Immune protein Tsi6 (tsi6), Pseudomonas aeruginosa

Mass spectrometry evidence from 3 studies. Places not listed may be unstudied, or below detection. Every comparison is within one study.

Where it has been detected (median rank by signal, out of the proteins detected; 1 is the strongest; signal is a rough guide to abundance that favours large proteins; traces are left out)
* cultured cells	rank 1600 of 2700 (2 studies, 1300 to 1900)
* cultured cells (Pseudomonas aeruginosa with Pseudomonas phage phiKZ)	rank 2100 of 3300 (1 study)

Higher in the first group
* Pseudomonas aeruginosa PAO1 cells; 10 µM D3 vs DMSO: 2× (n=4)